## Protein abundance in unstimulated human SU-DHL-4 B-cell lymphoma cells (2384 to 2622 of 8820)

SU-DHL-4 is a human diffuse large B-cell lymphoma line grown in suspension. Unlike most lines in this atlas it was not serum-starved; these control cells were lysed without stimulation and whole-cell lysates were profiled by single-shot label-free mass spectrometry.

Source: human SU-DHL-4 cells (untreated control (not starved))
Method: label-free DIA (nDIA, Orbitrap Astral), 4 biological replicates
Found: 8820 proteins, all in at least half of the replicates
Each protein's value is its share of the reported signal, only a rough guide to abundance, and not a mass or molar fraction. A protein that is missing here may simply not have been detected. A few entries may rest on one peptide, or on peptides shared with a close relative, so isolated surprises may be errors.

rank	gene	abundance (ppm)
2384	RPS6KA3	59
2385	ASAH1	59
2386	MDC1	59
2387	PRKRA	59
2388	DHFR2	59
2389	PLD4	59
2390	PLAA	59
2391	SLC7A1	59
2392	RRAGD	59
2393	ORMDL1	59
2394	MRPL58	59
2395	KPNA1	59
2396	TIMM9	59
2397	UBFD1	59
2398	MCFD2	59
2399	NIF3L1	59
2400	PPP2R5E	59
2401	CFDP1	59
2402	ELP1	59
2403	SUMF2	59
2404	RIC8A	59
2405	ATXN3	59
2406	ABCF3	59
2407	PEX19	59
2408	GSDMD	59
2409	RASAL3	59
2410	PPP6R1	59
2411	GCLC	59
2412	LEMD3	58
2413	DDX41	58
2414	ACAD11	58
2415	UQCR10	58
2416	MDN1	58
2417	GIGYF2	58
2418	STXBP3	58
2419	MRPL2	58
2420	ACSF3	58
2421	P4HA1	58
2422	UTP4	58
2423	ERLIN1	58
2424	GNG7	58
2425	UTP20	58
2426	HSD17B8	58
2427	USP8	58
2428	CDK11B	58
2429	NADK2	58
2430	PCK2	58
2431	DNAJC3	58
2432	CHMP5	58
2433	STAT5B	58
2434	UBE4A	58
2435	STK25	58
2436	GRK2	58
2437	PHAX	58
2438	NDUFB2	58
2439	AATF	58
2440	IQGAP2	58
2441	PI4K2A	58
2442	GSK3B	58
2443	ALDH6A1	58
2444	BCS1L	58
2445	TOMM6	58
2446	TBL2	58
2447	NAA10	58
2448	CDK9	58
2449	HEBP2	58
2450	MT-ATP6	57
2451	MRPS21	57
2452	KRT1	57
2453	GTPBP1	57
2454	RGPD4	57
2455	CDK12	57
2456	ARL6IP4	57
2457	ZCCHC8	57
2458	MAIP1	57
2459	USP4	57
2460	RER1	57
2461	SYNE2	57
2462	MCAM	57
2463	SLC25A19	57
2464	TBC1D10C	57
2465	RBBP5	57
2466	MYO18A	57
2467	ARID1A	57
2468	PEF1	57
2469	PPM1A	57
2470	SCO1	57
2471	CWC15	57
2472	PCYT2	57
2473	TMED4	57
2474	GCLM	57
2475	VPS13A	57
2476	SMS	57
2477	ACOT8	57
2478	KLC4	57
2479	IDH3G	57
2480	LAMTOR4	57
2481	AQR	57
2482	BIRC6	57
2483	PLXNB2	57
2484	GOLT1B	57
2485	TRAM1	57
2486	LARP4B	57
2487	PHGDH	57
2488	TXNL4A	56
2489	SNX27	56
2490	PXK	56
2491	EXOC4	56
2492	FAM50A	56
2493	ECI2	56
2494	SMAP2	56
2495	GNS	56
2496	PPIP5K2	56
2497	SAAL1	56
2498	SRPK1	56
2499	LPCAT1	56
2500	MRPL1	56
2501	BDH2	56
2502	CXorf38	56
2503	TUBGCP2	56
2504	SCRN2	56
2505	PRKAB1	56
2506	ATP6V1H	56
2507	MTX1	56
2508	VAC14	56
2509	NUB1	56
2510	NDUFB9	56
2511	PAF1	56
2512	RIDA	56
2513	MLYCD	56
2514	ERG28	56
2515	SPTLC2	56
2516	POLE3	56
2517	DCTN3	55
2518	TBC1D24	55
2519	COA6	55
2520	BLOC1S1	55
2521	THYN1	55
2522	OSBPL9	55
2523	SLK	55
2524	PPIF	55
2525	PUDP	55
2526	KNTC1	55
2527	FLNC	55
2528	ACADSB	55
2529	SRA1	55
2530	VPS36	55
2531	EXOSC2	55
2532	COX15	55
2533	TXLNA	55
2534	TBK1	55
2535	PAWR	55
2536	CSNK1A1	55
2537	CIAO2A	55
2538	ASH2L	55
2539	CPT2	55
2540	RPL7L1	55
2541	NOP14	55
2542	PLD3	55
2543	MRPL49	55
2544	DDB2	55
2545	CDC27	55
2546	FDXR	55
2547	GCSH	55
2548	INTS13	55
2549	PYCR2	55
2550	SRPK2	55
2551	TAX1BP3	54
2552	MPC2	54
2553	ANAPC4	54
2554	CISD1	54
2555	ARMC1	54
2556	THEM6	54
2557	MPHOSPH10	54
2558	TRIM22	54
2559	CYBA	54
2560	DR1	54
2561	MTOR	54
2562	FKBP8	54
2563	POMP	54
2564	NUP188	54
2565	GRSF1	54
2566	DDX51	54
2567	HDAC2	54
2568	CDK5	54
2569	TMEM214	54
2570	SCYL1	54
2571	ANKRD17	54
2572	CBR1	54
2573	TSG101	54
2574	TMX4	54
2575	NOL9	54
2576	ATP6V1C1	54
2577	C8orf82	54
2578	UBE2G2	54
2579	FUNDC2	54
2580	WDR75	54
2581	CNOT3	54
2582	DVL1	54
2583	CYBB	54
2584	UBR5	54
2585	CGGBP1	54
2586	GMPR2	54
2587	IKZF3	53
2588	ECPAS	53
2589	WDR33	53
2590	MRPL40	53
2591	SUPV3L1	53
2592	GEMIN4	53
2593	DHX29	53
2594	SH3BP1	53
2595	S100A6	53
2596	ALCAM	53
2597	UBA5	53
2598	CUL5	53
2599	APOO	53
2600	KEAP1	53
2601	ARAP1	53
2602	UBE2J1	53
2603	TMA16	53
2604	RHOT2	53
2605	PTRH2	53
2606	CCDC25	53
2607	NFATC2	53
2608	SCAMP1	53
2609	AP1S1	53
2610	NCDN	53
2611	MRM3	53
2612	PRPF38A	53
2613	NFKB2	53
2614	VPS18	53
2615	SAP30BP	53
2616	GOLPH3L	53
2617	NUBP2	53
2618	LIMS1	53
2619	MRPL24	53
2620	MAN2B1	53
2621	PURA	53
2622	ALAD	53